== Mus musculus Slc6a3 – Sodium-dependent dopamine transporter ==

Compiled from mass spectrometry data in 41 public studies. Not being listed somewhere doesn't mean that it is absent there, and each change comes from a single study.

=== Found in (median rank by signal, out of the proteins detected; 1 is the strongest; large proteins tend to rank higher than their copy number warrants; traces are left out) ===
• nucleus accumbens | rank 820 of 3600 (2 studies, 590 to 1100)
• striatum | rank 980 of 4900 (10 studies, middle half 650 to 1200)
• cerebral cortex | rank 3500 of 7200 (3 studies, 1500 to 4900)
• brain | rank 3400 of 6600 (18 studies, middle half 2800 to 3700)
• cortex | rank 3300 of 5400 (2 studies, 2800 to 3800)
• hippocampus | rank 3600 of 6400 (2 studies, 3300 to 3900)
• liver | rank 7100 of 11000 (1 study)

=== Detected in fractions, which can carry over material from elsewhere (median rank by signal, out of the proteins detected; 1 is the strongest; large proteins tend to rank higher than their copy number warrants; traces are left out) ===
• striatum synaptosomes, synaptosomes | rank 230 of 2500 (1 study)
• striatum, synaptosomes | rank 480 of 7800 (1 study)
• striatum, extracellular vesicles | rank 170 of 790 (1 study)
• striatum, synaptic membranes | rank 670 of 2700 (2 studies, 510 to 840)

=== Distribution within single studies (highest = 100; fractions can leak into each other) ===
• brain 100, liver 39, kidney 33
• striatum 100, frontal cortex 35, olfactory bulb 21

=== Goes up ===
• 4 weeks vs 1 week of age [brain of C57BL/6J mice]: 2x (n=9)

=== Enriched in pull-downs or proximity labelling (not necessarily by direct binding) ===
• APEX2 labeling vs APEX2-negative control [streptavidin pull-downs from striatum of adult mice with APEX2 expressed in dopaminergic neurons]: 22x (n=4)
• sorted dopaminergic synaptosomes vs unsorted synaptosomes [synaptosomes from striatum of adult mice]: 2.9x (n=3)

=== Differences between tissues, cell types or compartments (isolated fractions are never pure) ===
• cerebellum vs frontal cortex [Mus musculus]: quantified only in Frontal cortex (n=8)
• kidney vs brain [Mus musculus]: 3.1x lower (n=2)
• liver vs brain [Mus musculus]: 2.6x lower (n=2)